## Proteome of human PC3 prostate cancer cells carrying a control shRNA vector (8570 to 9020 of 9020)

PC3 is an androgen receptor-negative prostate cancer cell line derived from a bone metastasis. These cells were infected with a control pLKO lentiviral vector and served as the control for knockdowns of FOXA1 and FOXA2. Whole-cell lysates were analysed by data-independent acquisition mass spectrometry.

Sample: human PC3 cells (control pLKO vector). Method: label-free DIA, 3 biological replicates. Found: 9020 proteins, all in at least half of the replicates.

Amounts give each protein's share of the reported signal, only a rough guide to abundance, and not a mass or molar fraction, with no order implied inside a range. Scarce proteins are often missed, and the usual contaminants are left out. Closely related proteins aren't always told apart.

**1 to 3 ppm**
- ABAT – 4-aminobutyrate aminotransferase, mitochondrial
- ABCA1 – Phospholipid-transporting ATPase ABCA1
- ADAP2 – Arf-GAP with dual PH domain-containing protein 2
- ADCK1 – AarF domain-containing protein kinase 1
- ADGRV1 – Adhesion G-protein coupled receptor V1
- AGO4 – Protein argonaute-4
- AKAP5 – A-kinase anchor protein 5
- ANKRD9 – Ankyrin repeat domain-containing protein 9
- ANO3 – Anoctamin-3
- ARF3 – ADP-ribosylation factor 3
- ARHGAP12 – Rho GTPase-activating protein 12
- ARID3A – AT-rich interactive domain-containing protein 3A
- ARL16 – ADP-ribosylation factor-like protein 16
- ARL4C – ADP-ribosylation factor-like protein 4C
- ARMCX5 – Armadillo repeat-containing X-linked protein 5
- ARV1 – Protein ARV1
- ASXL1 – Polycomb group protein ASXL1
- ATF3 – Cyclic AMP-dependent transcription factor ATF-3
- ATP2A3 – Sarcoplasmic/endoplasmic reticulum calcium ATPase 3
- BBIP1 – BBSome-interacting protein 1
- BDP1 – Transcription factor TFIIIB component B'' homolog
- BICRA – BRD4-interacting chromatin-remodeling complex-associated protein
- BICRAL – BRD4-interacting chromatin-remodeling complex-associated protein-like
- BMP8B/BMP8A – Bone morphogenetic protein 8B
- BNC2 – Zinc finger protein basonuclin-2
- BTG3 – Protein BTG3
- C11orf52 – Uncharacterized protein C11orf52
- C2orf42 – Uncharacterized protein C2orf42
- C8orf58 – Uncharacterized protein C8orf58
- C9orf85 – Uncharacterized protein C9orf85
- CA2 – Carbonic anhydrase 2
- CA8 – Carbonic anhydrase-related protein
- CARD8 – Caspase recruitment domain-containing protein 8
- CASP8AP2 – CASP8-associated protein 2
- CCDC126 – Coiled-coil domain-containing protein 126
- CCDC138 – Coiled-coil domain-containing protein 138
- CCDC80 – Coiled-coil domain-containing protein 80
- CCHCR1 – Coiled-coil alpha-helical rod protein 1
- CCSER2 – Serine-rich coiled-coil domain-containing protein 2
- CD274 – Programmed cell death 1 ligand 1
- CDH3 – Cadherin-3
- CDKN1A – Cyclin-dependent kinase inhibitor 1
- CDNF – Cerebral dopamine neurotrophic factor
- CDS1 – Phosphatidate cytidylyltransferase 1
- CEACAM1 – Cell adhesion molecule CEACAM1
- CENPP – Centromere protein P
- CEP20 – Centrosomal protein 20
- CEP63 – Centrosomal protein of 63 kDa
- CEP68 – Centrosomal protein of 68 kDa
- CHCHD7 – Coiled-coil-helix-coiled-coil-helix domain-containing protein 7
- CHFR – E3 ubiquitin-protein ligase CHFR
- CHST12 – Carbohydrate sulfotransferase 12
- CLCN4 – H(+)/Cl(-) exchange transporter 4
- CLCN5 – H(+)/Cl(-) exchange transporter 5
- CLN6 – Ceroid-lipofuscinosis neuronal protein 6
- CNNM2 – Metal transporter CNNM2
- COCH – Cochlin
- CORO2B – Coronin-2B
- CRISPLD1 – Cysteine-rich secretory protein LCCL domain-containing 1
- CTF1 – Cardiotrophin-1
- CXCL5 – C-X-C motif chemokine 5
- DBF4 – Protein DBF4 homolog A
- DCAF12 – DDB1- and CUL4-associated factor 12
- DCLRE1C – Protein artemis
- DEAF1 – Deformed epidermal autoregulatory factor 1 homolog
- DEPDC1B – DEP domain-containing protein 1B
- DHRSX – Polyprenol dehydrogenase
- DNMT3B – DNA (cytosine-5)-methyltransferase 3B
- DPH7 – Diphthine methyltransferase
- DTX2 – Probable E3 ubiquitin-protein ligase DTX2
- DUSP19 – Dual specificity protein phosphatase 19
- EEIG1 – Early estrogen-induced gene 1 protein
- ENC1 – Ectoderm-neural cortex protein 1
- ENOX2 – Ecto-NOX disulfide-thiol exchanger 2
- ERICH1 – Glutamate-rich protein 1
- ESPL1 – Separin
- F13A1 – Coagulation factor XIII A chain
- FAM193B – Protein FAM193B
- FAM200A – Protein FAM200A
- FAM53C – Protein FAM53C
- FANCM – Fanconi anemia group M protein
- FBXL2 – F-box/LRR-repeat protein 2
- FBXL4 – F-box/LRR-repeat protein 4
- FGFR4 – Fibroblast growth factor receptor 4
- FMN1 – Formin-1
- FRK – Tyrosine-protein kinase FRK
- FRMD4A – FERM domain-containing protein 4A
- FRRS1 – Ferric-chelate reductase 1
- GEM – GTP-binding protein GEM
- GGT7 – Glutathione hydrolase 7
- GMCL1 – Germ cell-less protein-like 1
- GPATCH2L – G patch domain-containing protein 2-like
- HABP2 – Factor VII-activating protease
- HIF1A – Hypoxia-inducible factor 1-alpha
- HYKK – Hydroxylysine kinase
- IGSF3 – Immunoglobulin superfamily member 3
- IL1RN – Interleukin-1 receptor antagonist protein
- INPP5J – Phosphatidylinositol 4,5-bisphosphate 5-phosphatase A
- ITGA7 – Integrin alpha-7
- KBTBD11 – Kelch repeat and BTB domain-containing protein 11
- KCTD1 – Potassium channel tetramerization domain containing 1
- KDELR2 – ER lumen protein-retaining receptor 2
- KDM4C – Lysine-specific demethylase 4C
- KIAA0586 – Protein TALPID3
- KIF18A – Kinesin-like protein KIF18A
- KIFC2 – Kinesin-like protein KIFC2
- KLHL15 – Kelch-like protein 15
- KLHL21 – Kelch-like protein 21
- KLHL4 – Kelch-like protein 4
- KLHL9 – Kelch-like protein 9
- KMO – Kynurenine 3-monooxygenase
- L3MBTL4 – Lethal(3)malignant brain tumor-like protein 4
- LAMA2 – Laminin subunit alpha-2
- LARGE2 – Xylosyl- and glucuronyltransferase LARGE2
- LENG9 – Leukocyte receptor cluster member 9
- LIMS2 – LIM and senescent cell antigen-like-containing domain protein 2
- LINS1 – Protein Lines homolog 1
- LRFN1 – Leucine-rich repeat and fibronectin type III domain-containing protein 1
- LRRK1 – Leucine-rich repeat serine/threonine-protein kinase 1
- LSM7 – U6 snRNA-associated Sm-like protein LSm7
- MAP3K15 – Mitogen-activated protein kinase kinase kinase 15
- MAP3K21 – Mitogen-activated protein kinase kinase kinase 21
- MBD4 – Methyl-CpG-binding domain protein 4
- METTL25B – Methyltransferase-like protein 25B
- METTL6 – tRNA N(3)-cytidine methyltransferase METTL6
- MIGA2 – Mitoguardin 2
- MLLT6 – Protein AF-17
- MMP1 – Interstitial collagenase
- MPPE1 – Metallophosphoesterase 1
- MTFR2 – Mitochondrial fission regulator 2
- MTURN – Maturin
- MUC2 – Mucin-2
- MYL9 – Myosin regulatory light polypeptide 9
- MYO1G – Unconventional myosin-Ig
- MYZAP – Myocardial zonula adherens protein
- NAALADL2 – Inactive N-acetylated-alpha-linked acidic dipeptidase-like protein 2
- NAIF1 – Nuclear apoptosis-inducing factor 1
- NAP1L3 – Nucleosome assembly protein 1-like 3
- NAT8L – N-acetylaspartate synthetase
- NCOA1 – Nuclear receptor coactivator 1
- NDUFA1 – NADH dehydrogenase [ubiquinone] 1 alpha subcomplex subunit 1
- NEB – Nebulin
- NIPA2 – Magnesium transporter NIPA2
- NLRP10 – NACHT, LRR and PYD domains-containing protein 10
- NPAS2 – Neuronal PAS domain-containing protein 2
- NPNT – Nephronectin
- NT5M – 5'(3')-deoxyribonucleotidase, mitochondrial
- NXPE3 – NXPE family member 3
- OTX1 – Homeobox protein OTX1
- PAQR4 – Progestin and adipoQ receptor family member 4
- PARD6A – Partitioning defective 6 homolog alpha
- PASK – PAS domain-containing serine/threonine-protein kinase
- PCDHB2 – Protocadherin beta-2
- PDE2A – cGMP-dependent 3',5'-cyclic phosphodiesterase
- PHF13 – PHD finger protein 13
- PHTF2 – Protein PHTF2
- PIGP – Phosphatidylinositol N-acetylglucosaminyltransferase subunit P
- PLA2G12A – Group XIIA secretory phospholipase A2
- PLEKHH2 – Pleckstrin homology domain-containing family H member 2
- PLK4 – Serine/threonine-protein kinase PLK4
- POLK – DNA polymerase kappa
- POSTN – Periostin
- PPP1R15B – Protein phosphatase 1 regulatory subunit 15B
- PPP1R1B – Protein phosphatase 1 regulatory subunit 1B
- PPP2R3B – Serine/threonine-protein phosphatase 2A regulatory subunit B'' subunit beta
- PRDM15 – PR domain zinc finger protein 15
- PRELID3B – PRELI domain containing protein 3B
- PRKAR2B – cAMP-dependent protein kinase type II-beta regulatory subunit
- PSD4 – PH and SEC7 domain-containing protein 4
- PSTPIP2 – Proline-serine-threonine phosphatase-interacting protein 2
- PTPDC1 – Protein tyrosine phosphatase domain-containing protein 1
- PTPN18 – Tyrosine-protein phosphatase non-receptor type 18
- RAB31 – Ras-related protein Rab-31
- RAD51D – DNA repair protein RAD51 homolog 4
- RANBP17 – Ran-binding protein 17
- RARA – Retinoic acid receptor alpha
- RASSF4 – Ras association domain-containing protein 4
- RCBTB1 – RCC1 and BTB domain-containing protein 1
- RFNG – Beta-1,3-N-acetylglucosaminyltransferase radical fringe
- RFX2 – DNA-binding protein RFX2
- RGL1 – Ral guanine nucleotide dissociation stimulator-like 1
- RGPD5 – RANBP2-like and GRIP domain-containing protein 5/6
- RNF111 – E3 ubiquitin-protein ligase Arkadia
- RNF130 – E3 ubiquitin-protein ligase RNF130
- RNF135 – E3 ubiquitin-protein ligase RNF135
- RNF138 – E3 ubiquitin-protein ligase RNF138
- RNF217 – E3 ubiquitin-protein ligase RNF217
- RNPEPL1 – Aminopeptidase RNPEPL1
- RPUSD1 – RNA pseudouridylate synthase domain-containing protein 1
- RRAGD – Ras-related GTP-binding protein D
- RUSC2 – AP-4 complex accessory subunit RUSC2
- RWDD2A – RWD domain-containing protein 2A
- S1PR3 – Sphingosine 1-phosphate receptor 3
- SARAF – Store-operated calcium entry-associated regulatory factor
- SEMA4F – Semaphorin-4F
- SEPTIN4 – Septin-4
- SERPINF1 – Pigment epithelium-derived factor
- SERTAD2 – SERTA domain-containing protein 2
- SETD5 – Histone-lysine N-methyltransferase SETD5
- SH2B2 – SH2B adapter protein 2
- SHQ1 – Protein SHQ1 homolog
- SIK1 – Serine/threonine-protein kinase SIK1
- SIX1 – Homeobox protein SIX1
- SLC16A7 – Monocarboxylate transporter 2
- SLC35A1 – CMP-sialic acid transporter
- SLC35E4 – Solute carrier family 35 member E4
- SLC36A1 – Proton-coupled amino acid transporter 1
- SLC39A3 – Zinc transporter ZIP3
- SLC7A6 – Y+L amino acid transporter 2
- SLITRK4 – SLIT and NTRK-like protein 4
- SMAD5 – Mothers against decapentaplegic homolog 5
- SMDT1 – Essential MCU regulator, mitochondrial
- SMURF1 – E3 ubiquitin-protein ligase SMURF1
- SNAPC2 – snRNA-activating protein complex subunit 2
- SNAPC3 – snRNA-activating protein complex subunit 3
- SORBS2 – Sorbin and SH3 domain-containing protein 2
- SOX12 – Transcription factor SOX-12
- SOX13 – Transcription factor SOX-13
- SP4 – Transcription factor Sp4
- SPDEF – SAM pointed domain-containing Ets transcription factor
- SPIN4 – Spindlin-4
- SPTB – Spectrin beta chain, erythrocytic
- SRCIN1 – SRC kinase signaling inhibitor 1
- SREBF1 – Sterol regulatory element-binding protein 1
- STARD5 – StAR-related lipid transfer protein 5
- STEAP4 – Metalloreductase STEAP4
- STRADB – STE20-related kinase adapter protein beta
- STYXL1 – Serine/threonine/tyrosine-interacting-like protein 1
- SYDE2 – Rho GTPase-activating protein SYDE2
- SYVN1 – E3 ubiquitin-protein ligase synoviolin
- TAF11 – Transcription initiation factor TFIID subunit 11
- TAF1A – TATA box-binding protein-associated factor RNA polymerase I subunit A
- TBC1D14 – TBC1 domain family member 14
- TCN1 – Transcobalamin-1
- TEAD4 – Transcriptional enhancer factor TEF-3
- TEX30 – Testis-expressed protein 30
- TFPI2 – Tissue factor pathway inhibitor 2
- TGFA – Protransforming growth factor alpha
- TGFBR3 – Transforming growth factor beta receptor type 3
- THAP9 – DNA transposase THAP9
- THSD4 – Thrombospondin type-1 domain-containing protein 4
- TIMM17A – Mitochondrial import inner membrane translocase subunit Tim17-A
- TIPIN – TIMELESS-interacting protein
- TMC4 – Voltage-gated chloride channel TMC4
- TMEM163 – Transmembrane protein 163
- TMEM256 – Transmembrane protein 256
- TMEM276 – Transmembrane protein 276
- TMEM38B – Trimeric intracellular cation channel type B
- TMEM64 – Transmembrane protein 64
- TMEM98 – Transmembrane protein 98
- TMT1A – Thiol S-methyltransferase TMT1A
- TNFRSF11A – Tumor necrosis factor receptor superfamily member 11A
- TNFRSF12A – Tumor necrosis factor receptor superfamily member 12A
- TNFRSF19 – Tumor necrosis factor receptor superfamily member 19
- TNKS – Poly [ADP-ribose] polymerase tankyrase-1
- TOMM40L – Mitochondrial import receptor subunit TOM40B
- TPRN – Taperin
- TPST1 – Protein-tyrosine sulfotransferase 1
- TRAK1 – Trafficking kinesin-binding protein 1
- TSPYL4 – Testis-specific Y-encoded-like protein 4
- TUBD1 – Tubulin delta chain
- TULP4 – Tubby-related protein 4
- TWIST1 – Twist-related protein 1
- UBXN8 – UBX domain-containing protein 8
- UPF3A – Regulator of nonsense transcripts 3A
- USP18 – Ubl carboxyl-terminal hydrolase 18
- USP43 – Ubiquitin carboxyl-terminal hydrolase 43
- USP45 – Ubiquitin carboxyl-terminal hydrolase 45
- VASH1 – Tubulinyl-Tyr carboxypeptidase 1
- VEGFC – Vascular endothelial growth factor C
- VWA5B2 – von Willebrand factor A domain-containing protein 5B2
- WASF3 – Actin-binding protein WASF3
- WBP1L – WW domain binding protein 1-like
- ZBTB20 – Zinc finger and BTB domain-containing protein 20
- ZBTB25 – Zinc finger and BTB domain-containing protein 25
- ZC3H12A – Endoribonuclease ZC3H12A
- ZC3H3 – Zinc finger CCCH domain-containing protein 3
- ZCCHC7 – Zinc finger CCHC domain-containing protein 7
- ZDHHC8 – Palmitoyltransferase ZDHHC8
- ZDHHC9 – Palmitoyltransferase ZDHHC9
- ZFP62 – Zinc finger protein 62 homolog
- ZMAT3 – Zinc finger matrin-type protein 3
- ZMAT5 – Zinc finger matrin-type protein 5
- ZMYM5 – Zinc finger MYM-type protein 5
- ZMYM6 – Zinc finger MYM-type protein 6
- ZNF146 – Zinc finger protein OZF
- ZNF16 – Zinc finger protein 16
- ZNF189 – Zinc finger protein 189
- ZNF267 – Zinc finger protein 267
- ZNF3 – Zinc finger protein 3
- ZNF331 – Zinc finger protein 331
- ZNF358 – Zinc finger protein 358
- ZNF561 – Zinc finger protein 561
- ZNF580 – Zinc finger protein 580
- ZNF584 – Zinc finger protein 584
- ZNF589 – Zinc finger protein 589
- ZNF600 – Zinc finger protein 600
- ZNF608 – Zinc finger protein 608
- ZNF689 – Zinc finger protein 689
- ZNF691 – Zinc finger protein 691
- ZNF692 – Zinc finger protein 692
- ZNF703 – Zinc finger protein 703
- ZNF709 – Zinc finger protein 709
- ZNF746 – Zinc finger protein 746
- ZNF768 – Zinc finger protein 768
- ZNF805 – Zinc finger protein 805
- ZSCAN31 – Zinc finger and SCAN domain-containing protein 31

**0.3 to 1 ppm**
- AADAT – Kynurenine/alpha-aminoadipate aminotransferase, mitochondrial
- ABHD15 – Protein ABHD15
- ABHD18 – Protein ABHD18
- ACCS – 1-aminocyclopropane-1-carboxylate synthase-like protein 1
- ACOX3 – Peroxisomal acyl-coenzyme A oxidase 3
- AFMID – Kynurenine formamidase
- ALG14 – UDP-N-acetylglucosamine transferase subunit ALG14
- ALPK1 – Alpha-protein kinase 1
- AP3S2 – AP-3 complex subunit sigma-2
- AR – Androgen receptor
- ARAP2 – Arf-GAP with Rho-GAP domain, ANK repeat and PH domain-containing protein 2
- ARHGAP8 – Rho GTPase-activating protein 8
- ARID3B – AT-rich interactive domain-containing protein 3B
- ATP5IF1 – ATPase inhibitor, mitochondrial
- ATXN7L2 – Ataxin 7 like 2
- BFAR – Bifunctional apoptosis regulator
- BHLHA15 – Class A basic helix-loop-helix protein 15
- BRF2 – Transcription factor IIIB 50 kDa subunit
- C2orf88 – Small membrane A-kinase anchor protein
- C9orf40 – Uncharacterized protein C9orf40
- CARD10 – Caspase recruitment domain-containing protein 10
- CCDC15 – Coiled-coil domain-containing protein 15
- CCDC69 – Coiled-coil domain-containing protein 69
- CDC7 – Cell division cycle 7-related protein kinase
- CDCA7 – Cell division cycle-associated protein 7
- CDKL5 – Cyclin-dependent kinase-like 5
- CDT1 – DNA replication factor Cdt1
- CEP70 – Centrosomal protein of 70 kDa
- CEP78 – Centrosomal protein of 78 kDa
- CERK – Ceramide kinase
- CFAP97 – Cilia- and flagella-associated protein 97
- CLIP4 – CAP-Gly domain-containing linker protein 4
- CRACD – Capping protein-inhibiting regulator of actin dynamics
- CRPPA – D-ribitol-5-phosphate cytidylyltransferase
- CRY2 – Cryptochrome-2
- DEPDC1 – DEP domain-containing protein 1A
- DOK1 – Docking protein 1
- DOLK – Dolichol kinase
- E2F1 – Transcription factor E2F1
- E2F8 – Transcription factor E2F8
- EIF2AK1 – Eukaryotic translation initiation factor 2-alpha kinase 1
- ELK4 – ETS domain-containing protein Elk-4
- ENTPD7 – Ectonucleoside triphosphate diphosphohydrolase 7
- ERF – ETS domain-containing transcription factor ERF
- ERMARD – Endoplasmic reticulum membrane-associated RNA degradation protein
- ESM1 – Endothelial cell-specific molecule 1
- ETAA1 – Ewing's tumor-associated antigen 1
- FAM151B – Protein FAM151B
- FAM219A – Protein FAM219A
- FAM53B – Protein FAM53B
- FBXO27 – F-box only protein 27
- FEM1A – Protein fem-1 homolog A
- GLIS3 – Zinc finger protein GLIS3
- GLRX2 – Glutaredoxin-2, mitochondrial
- GLYCTK – Glycerate kinase
- GPR137 – Integral membrane protein GPR137
- GPSM2 – G-protein-signaling modulator 2
- GTF2H2 – General transcription factor IIH subunit 2
- HBEGF – Proheparin-binding EGF-like growth factor
- HSD11B2 – 11-beta-hydroxysteroid dehydrogenase type 2
- HSD3B7 – 3 beta-hydroxysteroid dehydrogenase type 7
- HYAL3 – Hyaluronidase-3
- ING5 – Inhibitor of growth protein 5
- JADE1 – Protein Jade-1
- JAM3 – Junctional adhesion molecule C
- KIF27 – Kinesin-like protein KIF27
- KLHL24 – Kelch-like protein 24
- KRBOX4 – KRAB domain-containing protein 4
- LACC1 – Purine nucleoside phosphorylase LACC1
- LCK – Tyrosine-protein kinase Lck
- LEPROT – Leptin receptor gene-related protein
- LHFPL6 – LHFPL tetraspan subfamily member 6 protein
- LIPG – Endothelial lipase
- LRFN3 – Leucine-rich repeat and fibronectin type-III domain-containing protein 3
- MBD5 – Methyl-CpG-binding domain protein 5
- MDFIC – MyoD family inhibitor domain-containing protein
- MLLT10 – Protein AF-10
- NID2 – Nidogen-2
- OBSCN – Obscurin
- PANK1 – Pantothenate kinase 1
- PBX3 – Pre-B-cell leukemia transcription factor 3
- PCDHGB5 – Protocadherin gamma-B5
- PCGF3 – Polycomb group RING finger protein 3
- PDE1C – Dual specificity calcium/calmodulin-dependent 3',5'-cyclic nucleotide phosphodiesterase 1C
- PDP2 – [Pyruvate dehydrogenase [acetyl-transferring]]-phosphatase 2, mitochondrial
- PHF20 – PHD finger protein 20
- PIK3AP1 – Phosphoinositide 3-kinase adapter protein 1
- RAD51B – DNA repair protein RAD51 homolog 2
- RBM48 – RNA-binding protein 48
- RCOR2 – REST corepressor 2
- RELT – Tumor necrosis factor receptor superfamily member 19L
- RESF1 – Retroelement silencing factor 1
- RHOBTB3 – Rho-related BTB domain-containing protein 3
- RHOQ – Rho-related GTP-binding protein RhoQ
- RNF6 – E3 ubiquitin-protein ligase RNF6
- RNF8 – E3 ubiquitin-protein ligase RNF8
- RSPH1 – Radial spoke head 1 homolog
- S100PBP – S100P-binding protein
- SDCBP2 – Syntenin-2
- SEMA3D – Semaphorin-3D
- SH3BP5 – SH3 domain-binding protein 5
- SKIL – Ski-like protein
- SLC25A33 – Solute carrier family 25 member 33
- SLC31A1 – High affinity copper uptake protein 1
- SLC35F3 – Solute carrier family 35 member F3
- SLC41A2 – Solute carrier family 41 member 2
- SLC66A2 – Solute carrier family 66 member 2
- SPTBN4 – Spectrin beta chain, non-erythrocytic 4
- ST7L – Suppressor of tumorigenicity 7 protein-like
- TAF1C – TATA box-binding protein-associated factor RNA polymerase I subunit C
- TBKBP1 – TANK-binding kinase 1-binding protein 1
- TBX2 – T-box transcription factor TBX2
- TECTA – Alpha-tectorin
- TENT5C – Terminal nucleotidyltransferase 5C
- TMEM175 – Endosomal/lysosomal proton channel TMEM175
- TMEM231 – Transmembrane protein 231
- TNIP2 – TNFAIP3-interacting protein 2
- TOP1MT – DNA topoisomerase I, mitochondrial
- TRAF3IP2 – E3 ubiquitin ligase TRAF3IP2
- TTC31 – Tetratricopeptide repeat protein 31
- TTLL5 – Tubulin polyglutamylase TTLL5
- WASHC2C – WASH complex subunit 2C
- WHAMM – WASP homolog-associated protein with actin, membranes and microtubules
- XPA – DNA repair protein complementing XP-A cells
- ZBTB9 – Zinc finger and BTB domain-containing protein 9
- ZC3H10 – Zinc finger CCCH domain-containing protein 10
- ZDHHC14 – Palmitoyltransferase ZDHHC14
- ZNF121 – Zinc finger protein 121
- ZNF197 – Zinc finger protein 197
- ZNF219 – Zinc finger protein 219
- ZNF276 – Zinc finger protein 276
- ZNF28 – Zinc finger protein 28
- ZNF395 – Zinc finger protein 395
- ZNF524 – Zinc finger protein 524
- ZNF623 – Zinc finger protein 623
- ZNF653 – Zinc finger protein 653
- ZNF664 – Zinc finger protein 664
- ZNF780A – Zinc finger protein 780A
- ZNF813 – Zinc finger protein 813
- ZRANB3 – DNA annealing helicase and endonuclease ZRANB3
- ZSWIM5 – Zinc finger SWIM domain-containing protein 5

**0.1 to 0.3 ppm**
- CADPS2 – Calcium-dependent secretion activator 2
- CPAP – Centrosomal P4.1-associated protein
- THAP4 – Peroxynitrite isomerase THAP4